## RNA-binding protein, putative (PF3D7_1024200), Plasmodium falciparum

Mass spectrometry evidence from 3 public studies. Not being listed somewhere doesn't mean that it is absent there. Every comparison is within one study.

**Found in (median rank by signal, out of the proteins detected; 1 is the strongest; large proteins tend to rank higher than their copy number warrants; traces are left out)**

- cultured cells [no. 1800 of 3900 (2 studies, 1200 to 2300)]
- asexual blood stage (Plasmodium falciparum with Homo sapiens) [no. 2600 of 5900 (1 study)]
- gametocytes [no. 2600 of 4700 (1 study)]